Title: Proteins of untreated Mycobacterium tuberculosis Beijing strain K636 [1-196 of 1181]

Whole-cell protein lysates were prepared from cultured Mycobacterium tuberculosis K636, a drug-susceptible clinical isolate of the Beijing lineage. The cells were not exposed to any drug. Proteins were digested and identified by shotgun LC-MS/MS against the H37Rv reference proteome, with abundance estimated from spectral counts.

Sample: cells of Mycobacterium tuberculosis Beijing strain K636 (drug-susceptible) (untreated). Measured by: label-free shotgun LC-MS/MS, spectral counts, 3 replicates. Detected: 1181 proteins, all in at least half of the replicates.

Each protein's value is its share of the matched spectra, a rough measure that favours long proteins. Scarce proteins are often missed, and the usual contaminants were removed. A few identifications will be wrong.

Rank	Gene	Name	Amount (%)
1	groEL2	Chaperonin GroEL 2	2.2
2	fas	Probable fatty acid synthase Fas (fatty acid synthetase)	1.4
3	tuf	Elongation factor Tu	1.1
4	katG	Catalase-peroxidase	1.1
5	pks13	Polyketide synthase Pks13	1
6	rpoC	DNA-directed RNA polymerase subunit beta'	0.97
7	metE	5-methyltetrahydropteroyltriglutamate--homocysteine methyltransferase	0.92
8	mas	Probable multifunctional mycocerosic acid synthase membrane-associated Mas	0.85
9	groEL1	Chaperonin GroEL 1	0.78
10	dnaK	Chaperone protein DnaK	0.67
11	gdh	NAD-specific glutamate dehydrogenase	0.64
12	accA3	Biotin-dependent acyl-coenzyme A carboxylase alpha3 subunit	0.64
13	fadD32	Long-chain-fatty-acid--AMP ligase FadD32	0.61
14	glnA1	Glutamine synthetase	0.59
15	rpoB	DNA-directed RNA polymerase subunit beta	0.59
16	acn	Aconitate hydratase A	0.58
17	kgd	Multifunctional 2-oxoglutarate metabolism enzyme	0.57
18	fadB	Probable fatty oxidation protein FadB	0.57
19	ahcY	Adenosylhomocysteinase	0.51
20	glcB	Malate synthase G	0.5
21	pks2	Phthioceranic/hydroxyphthioceranic acid synthase	0.48
22	icd-2	Isocitrate dehydrogenase [NADP] 2	0.48
23	clpC1	ATP-dependent Clp protease ATP-binding subunit ClpC1	0.46
24	gltA2	Citrate synthase 1	0.44
25	htpG	Chaperone protein HtpG	0.44
26	desA1	Putative acyl-[acyl-carrier-protein] desaturase DesA1	0.43
27	ppsE	Phenolphthiocerol/phthiocerol polyketide synthase subunit E	0.42
28	atpD	ATP synthase subunit beta	0.41
29	fusA	Elongation factor G	0.41
30	pnp	Polyribonucleotide nucleotidyltransferase	0.4
31	secA1	Protein translocase subunit SecA 1	0.38
32	atpA	ATP synthase subunit alpha	0.37
33	serA	D-3-phosphoglycerate dehydrogenase	0.37
34	clpB	Chaperone protein ClpB	0.35
35	glgP	Glycogen phosphorylase	0.34
36	pks12	Mycoketide-CoA synthase	0.34
37	fabG4	3-oxoacyl-[acyl-carrier-protein] reductase [NADH]	0.34
38	msl3	Mycolipanoate synthase	0.33
39	fadE4	Probable acyl-CoA dehydrogenase FadE4	0.32
40	gltB	Glutamate synthase [NADPH] large chain	0.32
41	accD4	Biotin-dependent long chain acyl-coenzyme A carboxylase beta4 subunit	0.32
42	CCP46041	Possible iron-regulated short-chain dehydrogenase/reductase	0.32
43	pepN	Probable aminopeptidase N PepN (Lysyl aminopeptidase) (LYS-AP) (alanine aminopeptidase)	0.31
44	fadA	Putative acyltransferase Rv0859	0.31
45	aceE	Pyruvate dehydrogenase E1 component	0.31
46	dlaT	Dihydrolipoyllysine-residue acetyltransferase component of pyruvate dehydrogenase complex	0.31
47	moxR1	Chaperone MoxR1	0.3
48	metK	S-adenosylmethionine synthase	0.3
49	accD5	Biotin-dependent acetyl-/propionyl-coenzyme A carboxylase beta5 subunit	0.29
50	tkt	Transketolase	0.29
51	kasB	3-oxoacyl-[acyl-carrier-protein] synthase 2	0.29
52	Rv2030c	Uncharacterized protein Rv2030c	0.28
53	Rv3401	Uncharacterized glycosyl hydrolase Rv3401	0.28
54	topA	DNA topoisomerase 1	0.28
55	kasA	3-oxoacyl-[acyl-carrier-protein] synthase 1	0.28
56	adhB	Alcohol dehydrogenase B	0.28
57	rho	Transcription termination factor Rho	0.28
58	fadE25	Probable acyl-CoA dehydrogenase FadE25	0.28
59	fadD2	Probable fatty-acid-CoA ligase FadD2 (fatty-acid-CoA synthetase) (fatty-acid-CoA synthase)	0.28
60	fadD31	Probable acyl-CoA ligase FadD31 (acyl-CoA synthetase) (acyl-CoA synthase)	0.27
61	acpM	Meromycolate extension acyl carrier protein	0.27
62	desA2	Putative acyl-[acyl-carrier-protein] desaturase DesA2	0.27
63	ppsC	Phenolphthiocerol/phthiocerol polyketide synthase subunit C	0.26
64	rpsA	Small ribosomal subunit protein bS1	0.26
65	eccA1	ESX-1 secretion system protein EccA1	0.26
66	fadE6	Probable acyl-CoA dehydrogenase FadE6	0.26
67	valS	Valine--tRNA ligase	0.26
68	Rv2623	Universal stress protein Rv2623	0.26
69	gyrA	DNA gyrase subunit A	0.25
70	pks5	Mycocerosic acid synthase-like polyketide synthase	0.25
71	rpoA	DNA-directed RNA polymerase subunit alpha	0.25
72	lldD	Putative L-lactate dehydrogenase	0.25
73	fadA3	Probable beta-ketoacyl CoA thiolase FadA3	0.25
74	aceAa	Putative isocitrate lyase subunit A	0.24
75	guaB	Inosine-5'-monophosphate dehydrogenase	0.24
76	fadE10	Probable acyl-CoA dehydrogenase FadE10	0.24
77	lpdC	Dihydrolipoyl dehydrogenase	0.24
78	rpsB	Small ribosomal subunit protein uS2	0.24
79	mtrA	DNA-binding response regulator MtrA	0.24
80	cmaA2	Cyclopropane mycolic acid synthase 2	0.24
81	pspA	PspA protein	0.23
82	Rv3127	Uncharacterized protein Rv3127	0.23
83	korA	2-oxoglutarate oxidoreductase subunit KorA	0.23
84	mihF	Integration host factor	0.23
85	alaS	Alanine--tRNA ligase	0.22
86	gap	Glyceraldehyde-3-phosphate dehydrogenase	0.22
87	fumC	Fumarate hydratase class II	0.22
88	Rv0148	Putative short-chain type dehydrogenase/reductase Rv0148	0.22
89	pcaA	Cyclopropane mycolic acid synthase 3	0.22
90	fadD15	Long-chain-fatty-acid--CoA ligase FadD15	0.22
91	hspX	Alpha-crystallin	0.21
92	nrdE	Ribonucleoside-diphosphate reductase subunit alpha	0.21
93	CCP42977	Probable succinate dehydrogenase	0.21
94	pca	Probable pyruvate carboxylase Pca (pyruvic carboxylase)	0.21
95	guaB1	GMP reductase	0.21
96	polA	DNA polymerase I	0.21
97	Rv3778c	Uncharacterized protein Rv3778c	0.21
98	fadE5	Broad-specificity linear acyl-CoA dehydrogenase FadE5	0.2
99	moeZ	Probable adenylyltransferase/sulfurtransferase MoeZ	0.2
100	pckG	Phosphoenolpyruvate carboxykinase [GTP]	0.2
101	glyA1	Serine hydroxymethyltransferase 1	0.2
102	pyk	Pyruvate kinase	0.2
103	aceAb	Putative isocitrate lyase subunit B	0.2
104	proS	Proline--tRNA ligase	0.2
105	Rv2629	Uncharacterized protein Rv2629	0.2
106	tsf	Elongation factor Ts	0.2
107	fadA2	Probable acetyl-CoA acyltransferase FadA2 (3-ketoacyl-CoA thiolase) (beta-ketothiolase)	0.19
108	sir	Sulfite reductase [ferredoxin]	0.19
109	fadE15	Probable acyl-CoA dehydrogenase FadE15	0.19
110	prs	Ribose-phosphate pyrophosphokinase	0.19
111	etfA	Electron transfer flavoprotein subunit alpha	0.19
112	CCP43579	Conserved protein	0.19
113	sodB	Superoxide dismutase [Fe]	0.19
114	aroG	Phospho-2-dehydro-3-deoxyheptonate aldolase AroG	0.19
115	fba	Fructose-bisphosphate aldolase	0.19
116	pheT	Phenylalanine--tRNA ligase beta subunit	0.19
117	groES	Co-chaperonin GroES	0.18
118	dhmA1	Haloalkane dehalogenase 1	0.18
119	acg	Putative NAD(P)H nitroreductase acg	0.18
120	mmaA2	Cyclopropane mycolic acid synthase MmaA2	0.18
121	espK	ESX-1 secretion-associated protein EspK	0.18
122	fadD25	Putative fatty-acid--CoA ligase fadD25	0.18
123	CCP42872	Probable aldehyde dehydrogenase (NAD+) dependent	0.18
124	mmaA3	Methoxy mycolic acid synthase MmaA3	0.17
125	ettA	Energy-dependent translational throttle protein EttA	0.17
126	devS	Oxygen sensor histidine kinase response regulator DevS/DosS	0.17
127	rpsG	Small ribosomal subunit protein uS7	0.17
128	rplE	Large ribosomal subunit protein uL5	0.17
129	infB	Translation initiation factor IF-2	0.17
130	fadD23	Long-chain-fatty-acid--AMP ligase FadD23	0.17
131	dapD	2,3,4,5-tetrahydropyridine-2,6-dicarboxylate N-succinyltransferase	0.17
132	Rv1543	Uncharacterized oxidoreductase Rv1543	0.17
133	pgi	Glucose-6-phosphate isomerase	0.17
134	rplA	Large ribosomal subunit protein uL1	0.16
135	cbs	Probable cystathionine beta-synthase Rv1077	0.16
136	Rv2226	Uncharacterized protein Rv2226	0.16
137	cysA1	Putative thiosulfate sulfurtransferase	0.16
138	rne	Ribonuclease E	0.16
139	mmaA4	Hydroxymycolate synthase MmaA4	0.16
140	cmaA1	Cyclopropane mycolic acid synthase 1	0.16
141	manB	Mannose-1-phosphate guanylyltransferase	0.16
142	fadB2	3-hydroxybutyryl-CoA dehydrogenase	0.16
143	Rv1771	L-gulono-1,4-lactone dehydrogenase	0.16
144	ilvC	Ketol-acid reductoisomerase (NADP(+))	0.16
145	rpsD	Small ribosomal subunit protein uS4	0.16
146	tig	Trigger factor	0.16
147	Rv3131	Putative NAD(P)H nitroreductase Rv3131	0.15
148	CCP45102	Conserved protein	0.15
149	pknD	Serine/threonine-protein kinase PknD	0.15
150	Rv1996	Universal stress protein Rv1996	0.15
151	ilvD	Dihydroxy-acid dehydratase	0.15
152	Rv2627c	Uncharacterized protein Rv2627c	0.15
153	csd	Probable cysteine desulfurase	0.15
154	nuoG	NADH-quinone oxidoreductase subunit G	0.15
155	fadE2	Probable acyl-CoA dehydrogenase FadE2	0.15
156	leuS	Leucine--tRNA ligase	0.15
157	sucD	Succinate--CoA ligase [ADP-forming] subunit alpha	0.15
158	gltX	Glutamate--tRNA ligase	0.15
159	glmS	Glutamine--fructose-6-phosphate aminotransferase [isomerizing]	0.15
160	mak	Maltokinase	0.15
161	lysS1	Lysine--tRNA ligase 1	0.15
162	gyrB	DNA gyrase subunit B	0.15
163	trpB	Tryptophan synthase beta chain	0.15
164	rplB	Large ribosomal subunit protein uL2	0.15
165	pgk	Phosphoglycerate kinase	0.15
166	sucC	Succinate--CoA ligase [ADP-forming] subunit beta	0.15
167	gadB	Probable glutamate decarboxylase GadB	0.14
168	fprA	NADPH-ferredoxin reductase FprA	0.14
169	gabD1	Succinate-semialdehyde dehydrogenase [NADP(+)] 1	0.14
170	htdY	3-hydroxyacyl-thioester dehydratase Y	0.14
171	tgs2	Probable diacyglycerol O-acyltransferase tgs2	0.14
172	gatB	Aspartyl/glutamyl-tRNA(Asn/Gln) amidotransferase subunit B	0.14
173	ffh	Signal recognition particle protein	0.14
174	CCP43026	Probable sulfatase	0.14
175	tal	Transaldolase	0.14
176	glyQS	Glycine--tRNA ligase	0.14
177	thrS	Threonine--tRNA ligase	0.14
178	purK	N5-carboxyaminoimidazole ribonucleotide synthase	0.14
179	CCP45980	Conserved protein	0.14
180	ssb	Single-stranded DNA-binding protein	0.13
181	fadD28	Long-chain-fatty-acid--AMP ligase FadD28	0.13
182	Rv3292	2-oxoadipate dioxygenase/decarboxylase	0.13
183	CCP45903	Conserved hypothetical protein	0.13
184	CCP46114	Probable transcriptional regulatory protein (probably TetR-family)	0.13
185	CCP45362	Long conserved protein	0.13
186	garA	Glycogen accumulation regulator GarA	0.13
187	pks1	Putative inactive phenolphthiocerol synthesis polyketide synthase type I Pks1	0.13
188	Rv2280	Uncharacterized FAD-linked oxidoreductase Rv2280	0.13
189	nusG	Transcription termination/antitermination protein NusG	0.13
190	CCP43353	Unknown protein	0.13
191	rpsC	Small ribosomal subunit protein uS3	0.13
192	echA3	Probable enoyl-CoA hydratase EchA3 (enoyl hydrase) (unsaturated acyl-CoA hydratase) (crotonase)	0.13
193	zmp1	Probable zinc metalloprotease Zmp1	0.13
194	purL	Phosphoribosylformylglycinamidine synthase subunit PurL	0.13
195	Rv1461	Iron-sulfur cluster assembly SufBD family protein Rv1461	0.13
196	CCP46749	Conserved protein similar to jag protein	0.13

Large multifunctional lipid synthases rank near the top, including fatty acid synthase Fas, Pks13, mycocerosic acid synthase and phthiocerol and phthioceranic acid synthases, which build mycolic acids and cell-envelope lipids. Chaperonins, elongation factor Tu, catalase-peroxidase KatG and central carbon enzymes are also prominent. Large proteins yield more peptides, so spectral counts tend to overstate them.